KGD1 2-oxoglutarate dehydrogenase, mitochondrial, Saccharomyces cerevisiae

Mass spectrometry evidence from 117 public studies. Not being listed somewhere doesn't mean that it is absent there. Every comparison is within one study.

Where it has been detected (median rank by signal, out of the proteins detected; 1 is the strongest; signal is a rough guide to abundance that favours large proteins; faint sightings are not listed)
- colonies [no. 59 of 2500 (1 study)]
- meiotic cells [no. 69 of 2600 (1 study)]
- cultured cells [no. 410 of 2800 (94 studies, middle half 250 to 530)]
- yeast bread (Triticum aestivum with Saccharomyces cerevisiae) [no. 440 of 1400 (1 study)]

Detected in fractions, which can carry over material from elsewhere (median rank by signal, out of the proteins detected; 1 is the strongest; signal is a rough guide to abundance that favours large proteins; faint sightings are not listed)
- cultured cells, mitochondria [no. 18 of 2600 (7 studies, 10 to 130)]
- cultured cells, crude membranes [no. 150 of 3500 (1 study)]
- cultured cells, vacuoles [no. 150 of 1600 (4 studies, 120 to 310)]
- cultured cells, 3,000 g pellet [no. 260 of 3900 (1 study)]
- cultured cells, size-exclusion fraction 5 (high molecular weight) [no. 120 of 610 (1 study)]
- cultured cells, 1,000 g pellet [no. 300 of 3900 (1 study)]
- cultured cells, size-exclusion fraction 6 (high molecular weight) [no. 120 of 580 (1 study)]
- cultured cells, nucleus [no. 300 of 3400 (2 studies, 49 to 550)]
- cultured cells, insoluble fraction [no. 340 of 3000 (2 studies, 320 to 360)]
- cultured cells, vacuolar membrane [no. 380 of 2600 (1 study)]
- cultured cells, soluble fraction [no. 390 of 2700 (3 studies, 300 to 420)]
- cultured cells, monosome fraction F1 [no. 250 of 1000 (1 study)]
- cultured cells, chromatin [no. 640 of 4300 (2 studies, 630 to 640)]
- cultured cells, 6,000 g pellet [no. 720 of 4000 (1 study)]

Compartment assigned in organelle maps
- mitochondrion [yeast cells]

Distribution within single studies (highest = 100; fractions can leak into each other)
- fractions of cultured cells: crude membranes 100, whole 63, ER membranes, Rtn1 immunoisolation 26, carbonate-washed membranes 21
- fractions of cultured cells: 3,000 g pellet 100, 1,000 g pellet 79, 6,000 g pellet 23, 12,000 g pellet 1, down to 24,000 g pellet 1

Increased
- wild-type Saccharomyces cerevisiae cells grown in SCD medium; tunicamycin (4 h) vs untreated: 1.8x (n=4)
- Saccharomyces cerevisiae whole-cell lysates from liquid culture; 48 h vs 24 h of growth, wild type: 1.9x (n=4)
- Saccharomyces cerevisiae BY4741 cells; 2 h glycerol at 37°C vs glucose, wild type: 1.7x (n=4)
- Saccharomyces cerevisiae cells; ethanol vs glucose as carbon source, wild type: 11x (n=4)
- whole cells of Saccharomyces cerevisiae strain BY4741; oleate vs glucose as carbon source: 2.6x (n=4)

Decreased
- BY4741 yeast cells; NatA knockout vs wild type, both grown on glycerol: 1.7x (n=3)
- Saccharomyces cerevisiae bioethanol strain Ethanol Red grown in anaerobic glucose-limited chemostats; 12 °C vs 30 °C: 1.9x (n=3)
- Saccharomyces cerevisiae cells grown in synthetic complete glucose medium; ups1Δ vs wild type: 1.6x (n=4)
- sucrose gradient fractions of formaldehyde-crosslinked cytoplasmic extracts from Saccharomyces cerevisiae BY4741 cells; 10 mM 3-AT (15 min) vs untreated, monosome fraction: 4.2x (n=4)
- Saccharomyces cerevisiae cells; 2 h recovery vs YPE growth, wild type: 2x (n=3)
- Saccharomyces cerevisiae cells grown on synthetic minimal glucose medium for 24 h; PMR1 deletion vs wild type: 1.4x (n=3)

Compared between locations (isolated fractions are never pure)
- high-speed sedimentation fractions of cross-linked lysate of Saccharomyces cerevisiae cells expressing Myc-tagged Tpk3; pellet vs supernatant fraction, unstressed: 4.8x lower (n=3)
- Saccharomyces cerevisiae cells expressing Elo3 bait grown in SCD complete medium; Elo3-isolated ER membranes vs whole cell lysate: 4.9x lower (n=3)
- Saccharomyces cerevisiae cells expressing Rtn1 bait grown in SCD complete medium; Rtn1-isolated ER membranes vs whole cell lysate: 4.3x lower (n=3)